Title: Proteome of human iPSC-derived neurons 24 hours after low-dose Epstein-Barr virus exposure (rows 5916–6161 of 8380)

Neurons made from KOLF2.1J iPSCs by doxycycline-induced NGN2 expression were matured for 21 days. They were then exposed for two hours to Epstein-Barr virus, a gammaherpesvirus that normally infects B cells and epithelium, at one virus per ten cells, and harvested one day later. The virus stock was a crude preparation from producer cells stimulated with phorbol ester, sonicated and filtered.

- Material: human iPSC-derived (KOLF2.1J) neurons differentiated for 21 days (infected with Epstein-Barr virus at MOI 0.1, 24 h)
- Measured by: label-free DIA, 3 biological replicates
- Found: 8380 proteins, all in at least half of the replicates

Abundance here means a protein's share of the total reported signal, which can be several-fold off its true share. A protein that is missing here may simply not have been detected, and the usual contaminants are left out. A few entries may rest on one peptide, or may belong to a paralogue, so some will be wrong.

5916. TOR1B – Torsin-1B [O14657] — 5.9 ppm
5917. JMY – Junction-mediating and -regulatory protein [Q8N9B5] — 5.9 ppm
5918. ZDHHC6 – Palmitoyltransferase ZDHHC6 [Q9H6R6] — 5.9 ppm
5919. CYB5R2 – NADH-cytochrome b5 reductase 2 [Q6BCY4] — 5.9 ppm
5920. SPECC1 – Cytospin-B [Q5M775] — 5.9 ppm
5921. ACVR2B – Activin receptor type-2B [Q13705] — 5.9 ppm
5922. FGF2 – Fibroblast growth factor 2 [P09038] — 5.9 ppm
5923. TM9SF1 – Transmembrane 9 superfamily member 1 [O15321] — 5.9 ppm
5924. ZDHHC21 – Palmitoyltransferase ZDHHC21 [Q8IVQ6] — 5.9 ppm
5925. PPP1R16A – Protein phosphatase 1 regulatory subunit 16A [Q96I34] — 5.9 ppm
5926. ZCCHC8 – Zinc finger CCHC domain-containing protein 8 [Q6NZY4] — 5.9 ppm
5927. NUB1 – NEDD8 ultimate buster 1 [Q9Y5A7] — 5.9 ppm
5928. ARSK – Arylsulfatase K [Q6UWY0] — 5.9 ppm
5929. COMMD10 – COMM domain-containing protein 10 [Q9Y6G5] — 5.9 ppm
5930. MTO1 – 5-taurinomethyluridine-[tRNA] synthase subunit MTO1, mitochondrial [Q9Y2Z2] — 5.9 ppm
5931. SELENON – Selenoprotein N [Q9NZV5] — 5.8 ppm
5932. LMBR1 – Limb region 1 protein homolog [Q8WVP7] — 5.8 ppm
5933. TJP2 – Tight junction protein 2 [Q9UDY2] — 5.8 ppm
5934. DOHH – Deoxyhypusine hydroxylase [Q9BU89] — 5.8 ppm
5935. NEK3 – Serine/threonine-protein kinase Nek3 [P51956] — 5.8 ppm
5936. INPP5J – Phosphatidylinositol 4,5-bisphosphate 5-phosphatase A [Q15735] — 5.8 ppm
5937. RNASEH2A – Ribonuclease H2 subunit A [O75792] — 5.8 ppm
5938. CLN8 – Protein CLN8 [Q9UBY8] — 5.8 ppm
5939. AVEN – Cell death regulator Aven [Q9NQS1] — 5.8 ppm
5940. STXBP5L – Syntaxin-binding protein 5-like [Q9Y2K9] — 5.8 ppm
5941. DNMT3B – DNA (cytosine-5)-methyltransferase 3B [Q9UBC3] — 5.8 ppm
5942. WWOX – WW domain-containing oxidoreductase [Q9NZC7] — 5.8 ppm
5943. LIPT2 – Octanoyl-[acyl-carrier-protein]:protein N-octanoyltransferase LIPT2, mitochondrial [A6NK58] — 5.8 ppm
5944. PAXX – Protein PAXX [Q9BUH6] — 5.8 ppm
5945. BRPF1 – Peregrin [P55201] — 5.8 ppm
5946. BRI3 – Membrane protein BRI3 [O95415] — 5.8 ppm
5947. LLPH – Protein LLP homolog [Q9BRT6] — 5.8 ppm
5948. COQ8B – Atypical kinase COQ8B, mitochondrial [Q96D53] — 5.8 ppm
5949. URB1 – Nucleolar pre-ribosomal-associated protein 1 [O60287] — 5.8 ppm
5950. RBPJL/RBPJ – Recombining binding protein suppressor of hairless-like protein [Q9UBG7] — 5.8 ppm
5951. ADCK1 – AarF domain-containing protein kinase 1 [Q86TW2] — 5.8 ppm
5952. UNC5D – Netrin receptor UNC5D [Q6UXZ4] — 5.8 ppm
5953. PCDH9 – Protocadherin-9 [Q9HC56] — 5.8 ppm
5954. CELSR2 – Cadherin EGF LAG seven-pass G-type receptor 2 [Q9HCU4] — 5.8 ppm
5955. FAM167A – Protein FAM167A [Q96KS9] — 5.7 ppm
5956. CC2D1B – Coiled-coil and C2 domain-containing protein 1B [Q5T0F9] — 5.7 ppm
5957. PRCC – Proline-rich protein PRCC [Q92733] — 5.7 ppm
5958. VPS13D – Intermembrane lipid transfer protein VPS13D [Q5THJ4] — 5.7 ppm
5959. BCKDK – Branched-chain alpha-ketoacid dehydrogenase kinase [O14874] — 5.7 ppm
5960. PDE1C – Dual specificity calcium/calmodulin-dependent 3',5'-cyclic nucleotide phosphodiesterase 1C [Q14123] — 5.7 ppm
5961. HUS1 – Checkpoint protein HUS1 [O60921] — 5.7 ppm
5962. POLR3E – DNA-directed RNA polymerase III subunit RPC5 [Q9NVU0] — 5.7 ppm
5963. RRP7A – Ribosomal RNA-processing protein 7 homolog A [Q9Y3A4] — 5.7 ppm
5964. PHF3 – PHD finger protein 3 [Q92576] — 5.7 ppm
5965. POM121B/POM121C/POM121 – Putative nuclear envelope pore membrane protein POM 121B [A6NF01] — 5.7 ppm
5966. INTS14 – Integrator complex subunit 14 [Q96SY0] — 5.7 ppm
5967. PRODH – Proline dehydrogenase 1, mitochondrial [O43272] — 5.7 ppm
5968. ARMCX6 – Protein ARMCX6 [Q7L4S7] — 5.7 ppm
5969. DFFB – DNA fragmentation factor subunit beta [O76075] — 5.7 ppm
5970. NHERF2 – Na(+)/H(+) exchange regulatory cofactor NHE-RF2 [Q15599] — 5.7 ppm
5971. ZNF687 – Zinc finger protein 687 [Q8N1G0] — 5.7 ppm
5972. PIGG – GPI ethanolamine phosphate transferase 2, catalytic subunit [Q5H8A4] — 5.7 ppm
5973. THSD7B – Thrombospondin type-1 domain-containing protein 7B [Q9C0I4] — 5.7 ppm
5974. EMSY – BRCA2-interacting transcriptional repressor EMSY [Q7Z589] — 5.7 ppm
5975. WASHC2C – WASH complex subunit 2C [Q9Y4E1] — 5.7 ppm
5976. SYT4 – Synaptotagmin-4 [Q9H2B2] — 5.7 ppm
5977. PDE4C – 3',5'-cyclic-AMP phosphodiesterase 4C [Q08493] — 5.7 ppm
5978. COL18A1 – Collagen alpha-1(XVIII) chain [P39060] — 5.7 ppm
5979. NICN1 – Nicolin-1 [Q9BSH3] — 5.6 ppm
5980. FUCA2 – Plasma alpha-L-fucosidase [Q9BTY2] — 5.6 ppm
5981. MRGBP – MRG/MORF4L-binding protein [Q9NV56] — 5.6 ppm
5982. BECN1 – Beclin-1 [Q14457] — 5.6 ppm
5983. ACAD10 – Acyl-CoA dehydrogenase family member 10 [Q6JQN1] — 5.6 ppm
5984. PKN2 – Serine/threonine-protein kinase N2 [Q16513] — 5.6 ppm
5985. MCOLN1 – Mucolipin-1 [Q9GZU1] — 5.6 ppm
5986. PPP2R2B – Serine/threonine-protein phosphatase 2A 55 kDa regulatory subunit B beta isoform [Q00005] — 5.6 ppm
5987. SLC37A4 – Glucose-6-phosphate exchanger SLC37A4 [O43826] — 5.6 ppm
5988. TMEM231 – Transmembrane protein 231 [Q9H6L2] — 5.6 ppm
5989. PRMT3 – Protein arginine N-methyltransferase 3 [O60678] — 5.6 ppm
5990. CCNL1 – Cyclin-L1 [Q9UK58] — 5.6 ppm
5991. MIB2 – E3 ubiquitin-protein ligase MIB2 [Q96AX9] — 5.6 ppm
5992. SLU7 – Pre-mRNA-splicing factor SLU7 [O95391] — 5.6 ppm
5993. ZFP30 – Zinc finger protein 30 homolog [Q9Y2G7] — 5.6 ppm
5994. KCNC1 – Voltage-gated potassium channel KCNC1 [P48547] — 5.6 ppm
5995. VPS37A – Vacuolar protein sorting-associated protein 37A [Q8NEZ2] — 5.6 ppm
5996. UXT – Protein UXT [Q9UBK9] — 5.6 ppm
5997. UBE2J2 – Ubiquitin-conjugating enzyme E2 J2 [Q8N2K1] — 5.6 ppm
5998. ALG12 – Dol-P-Man:Man(7)GlcNAc(2)-PP-Dol alpha-1,6-mannosyltransferase [Q9BV10] — 5.6 ppm
5999. SETD1A – Histone-lysine N-methyltransferase SETD1A [O15047] — 5.6 ppm
6000. TMEM38A – Trimeric intracellular cation channel type A [Q9H6F2] — 5.6 ppm
6001. RERE – Arginine-glutamic acid dipeptide repeats protein [Q9P2R6] — 5.6 ppm
6002. APBB2 – Amyloid beta precursor protein binding family B member 2 [Q92870] — 5.6 ppm
6003. MARCHF11 – E3 ubiquitin-protein ligase MARCHF11 [A6NNE9] — 5.6 ppm
6004. SLC43A3 – Equilibrative nucleobase transporter 1 [Q8NBI5] — 5.6 ppm
6005. SIDT2 – SID1 transmembrane family member 2 [Q8NBJ9] — 5.6 ppm
6006. PTRH1 – Peptidyl-tRNA hydrolase [Q86Y79] — 5.6 ppm
6007. MTSS2 – Protein MTSS 2 [Q765P7] — 5.6 ppm
6008. ENSA – Alpha-endosulfine [O43768] — 5.6 ppm
6009. LRIG2 – Leucine-rich repeats and immunoglobulin-like domains protein 2 [O94898] — 5.6 ppm
6010. SELENOO – Protein adenylyltransferase SelO, mitochondrial [Q9BVL4] — 5.6 ppm
6011. DFFA – DNA fragmentation factor subunit alpha [O00273] — 5.6 ppm
6012. THAP12 – 52 kDa repressor of the inhibitor of the protein kinase [O43422] — 5.6 ppm
6013. PRKAR1B – cAMP-dependent protein kinase type I-beta regulatory subunit [P31321] — 5.6 ppm
6014. ZNF330 – Zinc finger protein 330 [Q9Y3S2] — 5.6 ppm
6015. STK33 – Serine/threonine-protein kinase 33 [Q9BYT3] — 5.5 ppm
6016. CPQ – Carboxypeptidase Q [Q9Y646] — 5.5 ppm
6017. PPHLN1 – Periphilin-1 [Q8NEY8] — 5.5 ppm
6018. EPC1 – Enhancer of polycomb homolog 1 [Q9H2F5] — 5.5 ppm
6019. ASIC4 – Acid-sensing ion channel 4 [Q96FT7] — 5.5 ppm
6020. WDTC1 – WD and tetratricopeptide repeats protein 1 [Q8N5D0] — 5.5 ppm
6021. GPATCH8 – G patch domain-containing protein 8 [Q9UKJ3] — 5.5 ppm
6022. FAM151B – Protein FAM151B [Q6UXP7] — 5.5 ppm
6023. TMOD3 – Tropomodulin-3 [Q9NYL9] — 5.5 ppm
6024. URGCP – Up-regulator of cell proliferation [Q8TCY9] — 5.5 ppm
6025. RALGPS1 – Ras-specific guanine nucleotide-releasing factor RalGPS1 [Q5JS13] — 5.5 ppm
6026. WDCP – WD repeat and coiled-coil-containing protein [Q9H6R7] — 5.5 ppm
6027. PPP1R37 – Protein phosphatase 1 regulatory subunit 37 [O75864] — 5.5 ppm
6028. SLC17A5 – Sialin [Q9NRA2] — 5.5 ppm
6029. TAX1BP1 – Tax1-binding protein 1 [Q86VP1] — 5.5 ppm
6030. CLK3 – Dual specificity protein kinase CLK3 [P49761] — 5.5 ppm
6031. ZGPAT – Zinc finger CCCH-type with G patch domain-containing protein [Q8N5A5] — 5.5 ppm
6032. SPATS2L – SPATS2-like protein [Q9NUQ6] — 5.5 ppm
6033. NEU1 – Sialidase-1 [Q99519] — 5.5 ppm
6034. GK2 – Glycerol kinase 2 [Q14410] — 5.5 ppm
6035. PCDH8 – Protocadherin-8 [O95206] — 5.5 ppm
6036. SLC11A2 – Natural resistance-associated macrophage protein 2 [P49281] — 5.5 ppm
6037. APTX – Aprataxin [Q7Z2E3] — 5.5 ppm
6038. ACBD5 – Acyl-CoA-binding domain-containing protein 5 [Q5T8D3] — 5.5 ppm
6039. ZFYVE16 – Zinc finger FYVE domain-containing protein 16 [Q7Z3T8] — 5.5 ppm
6040. RADIL – Ras-associating and dilute domain-containing protein [Q96JH8] — 5.5 ppm
6041. MICU2 – Calcium uptake protein 2, mitochondrial [Q8IYU8] — 5.5 ppm
6042. FNDC10 – Fibronectin type III domain-containing protein 10 [F2Z333] — 5.5 ppm
6043. CABLES2 – CDK5 and ABL1 enzyme substrate 2 [Q9BTV7] — 5.4 ppm
6044. CDC37L1 – Hsp90 co-chaperone Cdc37-like 1 [Q7L3B6] — 5.4 ppm
6045. NVL – Nuclear valosin-containing protein-like [O15381] — 5.4 ppm
6046. PDK2 – [Pyruvate dehydrogenase (acetyl-transferring)] kinase isozyme 2, mitochondrial [Q15119] — 5.4 ppm
6047. SETD2 – Histone-lysine N-methyltransferase SETD2 [Q9BYW2] — 5.4 ppm
6048. R3HCC1L – Coiled-coil domain-containing protein R3HCC1L [Q7Z5L2] — 5.4 ppm
6049. TRAM1 – Translocating chain-associated membrane protein 1 [Q15629] — 5.4 ppm
6050. GNA12 – Guanine nucleotide-binding protein subunit alpha-12 [Q03113] — 5.4 ppm
6051. NATD1 – Protein NATD1 [Q8N6N6] — 5.4 ppm
6052. PRPS2 – Ribose-phosphate pyrophosphokinase 2 [P11908] — 5.4 ppm
6053. KIAA1217 – Sickle tail protein homolog [Q5T5P2] — 5.4 ppm
6054. ESRRG – Estrogen-related receptor gamma [P62508] — 5.4 ppm
6055. CACNA2D3 – Voltage-dependent calcium channel subunit alpha-2/delta-3 [Q8IZS8] — 5.4 ppm
6056. FBXL12 – F-box/LRR-repeat protein 12 [Q9NXK8] — 5.4 ppm
6057. DTNB – Dystrobrevin beta [O60941] — 5.4 ppm
6058. RHOG – Rho-related GTP-binding protein RhoG [P84095] — 5.4 ppm
6059. PCDHA6/PCDHA8 – Protocadherin alpha-6 [Q9UN73] — 5.4 ppm
6060. KCTD5 – BTB/POZ domain-containing protein KCTD5 [Q9NXV2] — 5.4 ppm
6061. MYL6B – Myosin light chain 6B [P14649] — 5.4 ppm
6062. FAM168A – Protein FAM168A [Q92567] — 5.4 ppm
6063. CNOT4 – CCR4-NOT transcription complex subunit 4 [O95628] — 5.4 ppm
6064. ADCYAP1R1 – Pituitary adenylate cyclase-activating polypeptide type I receptor [P41586] — 5.4 ppm
6065. RNF14 – E3 ubiquitin-protein ligase RNF14 [Q9UBS8] — 5.4 ppm
6066. HNF1B/HNF1A/HMBOX1 – Hepatocyte nuclear factor 1-beta [P35680] — 5.4 ppm
6067. ZNF136/ZNF433/ZNF778/… – Zinc finger protein 136 [P52737] — 5.4 ppm
6068. SLC25A44 – Solute carrier family 25 member 44 [Q96H78] — 5.4 ppm
6069. PLEKHF1 – Pleckstrin homology domain-containing family F member 1 [Q96S99] — 5.4 ppm
6070. STRADA – STE20-related kinase adapter protein alpha [Q7RTN6] — 5.4 ppm
6071. LPIN1 – Phosphatidate phosphatase LPIN1 [Q14693] — 5.4 ppm
6072. HMGCLL1 – 3-hydroxy-3-methylglutaryl-CoA lyase, cytoplasmic [Q8TB92] — 5.4 ppm
6073. KLHDC8A – Kelch domain-containing protein 8A [Q8IYD2] — 5.4 ppm
6074. AATF – Protein AATF [Q9NY61] — 5.4 ppm
6075. ORC2 – Origin recognition complex subunit 2 [Q13416] — 5.4 ppm
6076. ING4/ING5 – Inhibitor of growth protein 4 [Q9UNL4] — 5.4 ppm
6077. EYA3 – Protein phosphatase EYA3 [Q99504] — 5.3 ppm
6078. WDR89 – WD repeat-containing protein 89 [Q96FK6] — 5.3 ppm
6079. PCMTD1 – Protein-L-isoaspartate O-methyltransferase domain-containing protein 1 [Q96MG8] — 5.3 ppm
6080. PPP1R17 – Protein phosphatase 1 regulatory subunit 17 [O96001] — 5.3 ppm
6081. FHL3 – Four and a half LIM domains protein 3 [Q13643] — 5.3 ppm
6082. NFX1 – Transcriptional repressor NF-X1 [Q12986] — 5.3 ppm
6083. VWA8 – von Willebrand factor A domain-containing protein 8 [A3KMH1] — 5.3 ppm
6084. PRMT7 – Protein arginine N-methyltransferase 7 [Q9NVM4] — 5.3 ppm
6085. UL42 – DNA polymerase processivity factor [P10226] from Human herpesvirus 1 — 5.3 ppm
6086. TBC1D14 – TBC1 domain family member 14 [Q9P2M4] — 5.3 ppm
6087. PCDHB16 – Protocadherin beta-16 [Q9NRJ7] — 5.3 ppm
6088. ZNF48 – Zinc finger protein 48 [Q96MX3] — 5.3 ppm
6089. ANO5 – Anoctamin-5 [Q75V66] — 5.3 ppm
6090. MMP2 – 72 kDa type IV collagenase [P08253] — 5.3 ppm
6091. ASPHD1 – Aspartate beta-hydroxylase domain-containing protein 1 [Q5U4P2] — 5.3 ppm
6092. EMC9 – ER membrane protein complex subunit 9 [Q9Y3B6] — 5.3 ppm
6093. CUEDC1 – CUE domain-containing protein 1 [Q9NWM3] — 5.3 ppm
6094. TRIP13 – Pachytene checkpoint protein 2 homolog [Q15645] — 5.3 ppm
6095. SNRPC – U1 small nuclear ribonucleoprotein C [P09234] — 5.3 ppm
6096. RND3 – Rho-related GTP-binding protein RhoE [P61587] — 5.3 ppm
6097. RPS6KA5/RPS6KA4 – Ribosomal protein S6 kinase alpha-5 [O75582] — 5.3 ppm
6098. WDR35 – WD repeat-containing protein 35 [Q9P2L0] — 5.3 ppm
6099. EEF1AKMT2 – EEF1A lysine methyltransferase 2 [Q5JPI9] — 5.3 ppm
6100. CRTAP – Cartilage-associated protein [O75718] — 5.3 ppm
6101. SETD9 – SET domain-containing protein 9 [Q8NE22] — 5.3 ppm
6102. LANCL3 – LanC-like protein 3 [Q6ZV70] — 5.2 ppm
6103. TAB2 – TGF-beta-activated kinase 1 and MAP3K7-binding protein 2 [Q9NYJ8] — 5.2 ppm
6104. TMEM50A – Transmembrane protein 50A [O95807] — 5.2 ppm
6105. TUBA8 – Tubulin alpha-8 chain [Q9NY65] — 5.2 ppm
6106. HSPB1 – Heat shock protein beta-1 [P04792] — 5.2 ppm
6107. CDYL2 – Chromodomain Y-like protein 2 [Q8N8U2] — 5.2 ppm
6108. TWNK – Twinkle mtDNA helicase [Q96RR1] — 5.2 ppm
6109. STAT2 – Signal transducer and activator of transcription 2 [P52630] — 5.2 ppm
6110. RAB36 – Ras-related protein Rab-36 [O95755] — 5.2 ppm
6111. DPM3 – Dolichol-phosphate mannosyltransferase subunit 3 [Q9P2X0] — 5.2 ppm
6112. TIMM9 – Mitochondrial import inner membrane translocase subunit Tim9 [Q9Y5J7] — 5.2 ppm
6113. CD2BP2 – CD2 antigen cytoplasmic tail-binding protein 2 [O95400] — 5.2 ppm
6114. CHD9 – Chromodomain-helicase-DNA-binding protein 9 [Q3L8U1] — 5.2 ppm
6115. RNF121/RNF175 – E3 ubiquitin ligase RNF121 [Q9H920] — 5.2 ppm
6116. GHDC – GH3 domain-containing protein [Q8N2G8] — 5.2 ppm
6117. WDR73 – Integrator complex assembly factor WDR73 [Q6P4I2] — 5.2 ppm
6118. TRIM9 – E3 ubiquitin-protein ligase TRIM9 [Q9C026] — 5.2 ppm
6119. MAPK4 – Mitogen-activated protein kinase 4 [P31152] — 5.2 ppm
6120. ITPRIP – Inositol 1,4,5-trisphosphate receptor-interacting protein [Q8IWB1] — 5.2 ppm
6121. RAD17 – Cell cycle checkpoint protein RAD17 [O75943] — 5.2 ppm
6122. HACD2 – Very-long-chain (3R)-3-hydroxyacyl-CoA dehydratase 2 [Q6Y1H2] — 5.2 ppm
6123. RNASEH2C – Ribonuclease H2 subunit C [Q8TDP1] — 5.2 ppm
6124. HYAL2 – Hyaluronidase-2 [Q12891] — 5.1 ppm
6125. MALSU1 – Mitochondrial assembly of ribosomal large subunit protein 1 [Q96EH3] — 5.1 ppm
6126. ATP6V0A2 – V-type proton ATPase 116 kDa subunit a 2 [Q9Y487] — 5.1 ppm
6127. DAGLA – Diacylglycerol lipase-alpha [Q9Y4D2] — 5.1 ppm
6128. FBXO9 – F-box only protein 9 [Q9UK97] — 5.1 ppm
6129. PCF11 – Pre-mRNA cleavage complex 2 protein Pcf11 [O94913] — 5.1 ppm
6130. CDR2L – Cerebellar degeneration-related protein 2-like [Q86X02] — 5.1 ppm
6131. PAN2 – PAN2-PAN3 deadenylation complex catalytic subunit PAN2 [Q504Q3] — 5.1 ppm
6132. CTU1 – Cytoplasmic tRNA 2-thiolation protein 1 [Q7Z7A3] — 5.1 ppm
6133. MRPL50 – Large ribosomal subunit protein mL50 [Q8N5N7] — 5.1 ppm
6134. RAB11FIP5 – Rab11 family-interacting protein 5 [Q9BXF6] — 5.1 ppm
6135. NGFR – Tumor necrosis factor receptor superfamily member 16 [P08138] — 5.1 ppm
6136. KAT8 – Histone acetyltransferase KAT8 [Q9H7Z6] — 5.1 ppm
6137. PPAN – Suppressor of SWI4 1 homolog [Q9NQ55] — 5.1 ppm
6138. RIMKLB – Beta-citrylglutamate synthase B [Q9ULI2] — 5.1 ppm
6139. GORASP1 – Golgi reassembly-stacking protein 1 [Q9BQQ3] — 5.1 ppm
6140. PPP2R2C – Serine/threonine-protein phosphatase 2A 55 kDa regulatory subunit B gamma isoform [Q9Y2T4] — 5.1 ppm
6141. CHCHD2P9/CHCHD2 – Putative coiled-coil-helix-coiled-coil-helix domain-containing protein CHCHD2P9, mitochondrial [Q5T1J5] — 5.1 ppm
6142. ADCY2 – Adenylate cyclase type 2 [Q08462] — 5.1 ppm
6143. GTF2H2/GTF2H2C – General transcription factor IIH subunit 2 [Q13888] — 5.1 ppm
6144. ACHE – Acetylcholinesterase [P22303] — 5.1 ppm
6145. ETFRF1 – Electron transfer flavoprotein regulatory factor 1 [Q6IPR1] — 5.1 ppm
6146. TMEM59L – Transmembrane protein 59-like [Q9UK28] — 5.1 ppm
6147. HELZ – Probable helicase with zinc finger domain [P42694] — 5.1 ppm
6148. PRKCZ – Protein kinase C zeta type [Q05513] — 5.1 ppm
6149. TMEM186 – Transmembrane protein 186 [Q96B77] — 5.1 ppm
6150. ISG20L2 – Interferon-stimulated 20 kDa exonuclease-like 2 [Q9H9L3] — 5.1 ppm, seen in 2 of 3
6151. PMS2 – Mismatch repair endonuclease PMS2 [P54278] — 5.1 ppm
6152. RBCK1 – RanBP-type and C3HC4-type zinc finger-containing protein 1 [Q9BYM8] — 5.1 ppm
6153. METTL15 – 12S rRNA N(4)-cytidine methyltransferase METTL15 [A6NJ78] — 5.1 ppm
6154. TGS1 – Trimethylguanosine synthase [Q96RS0] — 5.1 ppm
6155. MPND – MPN domain-containing protein [Q8N594] — 5.1 ppm
6156. CACNG8 – Voltage-dependent calcium channel gamma-8 subunit [Q8WXS5] — 5.1 ppm
6157. PAQR3 – Progestin and adipoQ receptor family member 3 [Q6TCH7] — 5.1 ppm
6158. GTPBP2 – GTP-binding protein 2 [Q9BX10] — 5 ppm
6159. RAD9A – Cell cycle checkpoint control protein RAD9A [Q99638] — 5 ppm
6160. THBS3 – Thrombospondin-3 [P49746] — 5 ppm
6161. PIAS3/PIAS2 – E3 SUMO-protein ligase PIAS3 [Q9Y6X2] — 5 ppm